IMDH2 3-isopropylmalate dehydrogenase 2, chloroplastic, Arabidopsis thaliana

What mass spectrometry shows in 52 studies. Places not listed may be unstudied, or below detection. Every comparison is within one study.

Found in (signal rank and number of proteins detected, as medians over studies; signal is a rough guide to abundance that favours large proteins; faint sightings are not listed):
* leaf epidermis — no. 440 of 3700 (1 study)
* leaf epidermis (Arabidopsis thaliana with Fusarium graminearum) — no. 480 of 3600 (1 study)
* seed — no. 1100 of 7800 (1 study)
* cultured cells — no. 870 of 3500 (3 studies, 540 to 1200)
* cell suspension culture — no. 1100 of 4800 (1 study)
* seedling (Arabidopsis thaliana with Actinacidiphila bryophytorum) — no. 770 of 2400 (1 study)
* seedling (Arabidopsis thaliana with Actinacidiphila cocklensis) — no. 780 of 2400 (1 study)
* whole plant — no. 1400 of 4600 (5 studies, 1100 to 1900)
* seedling — no. 1300 of 3900 (18 studies, middle half 1000 to 1500)
* leaf — no. 1200 of 2700 (12 studies, middle half 980 to 1600)
* rosette — no. 1600 of 3800 (3 studies, 1200 to 1800)
* root — no. 2700 of 5700 (6 studies, 1100 to 3700)
* shoot — no. 2400 of 4400 (5 studies, 1100 to 4300)

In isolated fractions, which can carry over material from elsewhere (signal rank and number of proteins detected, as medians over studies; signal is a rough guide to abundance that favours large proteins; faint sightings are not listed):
* cell suspension culture, soluble fraction — no. 120 of 6000 (1 study)
* leaf apoplast, apoplastic fluid — no. 480 of 1800 (1 study)
* leaf apoplast, apoplastic fluid (Arabidopsis thaliana with Albugo laibachii) — no. 590 of 2000 (1 study)
* hypocotyl, cytosol — no. 860 of 2900 (1 study)

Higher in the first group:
* 72 h white light vs 0 h (etiolated) [whole seedlings of Arabidopsis thaliana Col-0 grown 3 days in the dark]: 1.6× (n=3)
* 96 h white light vs 0 h (etiolated) [whole seedlings of Arabidopsis thaliana Col-0 grown 3 days in the dark]: 1.7× (n=3)

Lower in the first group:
* lincomycin vs untreated, in Col-0 [6-day-old Arabidopsis thaliana Col-0 seedlings]: 1.7× (n=3)
* nitrogen starvation vs control with nitrogen, in atg5 knockout [Arabidopsis thaliana plants]: 1.8× (n=4)
* nitrogen starvation vs control with nitrogen, in atg7 knockout [Arabidopsis thaliana plants]: 1.5× (n=4)
* nitrogen starvation vs control with nitrogen, in atg8 nine-gene mutant [Arabidopsis thaliana plants]: 1.6× (n=4)